## Sus scrofa XP_005660265.1, tropomyosin beta chain isoform X3

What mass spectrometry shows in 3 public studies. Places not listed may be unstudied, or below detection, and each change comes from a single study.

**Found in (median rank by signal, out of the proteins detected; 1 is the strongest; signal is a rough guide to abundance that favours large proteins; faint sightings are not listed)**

• heart — rank 52 of 900 (1 study)
• muscle satellite cells — rank 260 of 2700 (1 study)
• airway leukocytes — rank 480 of 2400 (1 study)

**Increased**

• differentiated vs proliferating, DMD [satellite cells isolated from skeletal muscle of 3-day-old pigs and expanded in culture]: 3.4x (n=4)